Aedes aegypti 5577267 Uncharacterized protein

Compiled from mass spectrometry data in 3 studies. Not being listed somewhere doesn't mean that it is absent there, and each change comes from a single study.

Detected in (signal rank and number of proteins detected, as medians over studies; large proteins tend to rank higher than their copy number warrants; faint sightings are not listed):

- Aag-2 cells — #300 of 1400 (1 study)
- Aag-2 cells (Aedes aegypti with Chikungunya virus) — #510 of 1300 (1 study)
- midgut — #1400 of 2900 (1 study)

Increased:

- whole fourth-instar larvae of Aedes aegypti Rockefeller strain | 10 mM hemin for 24 h vs untreated | quantified only in Larvae hemin (n=3)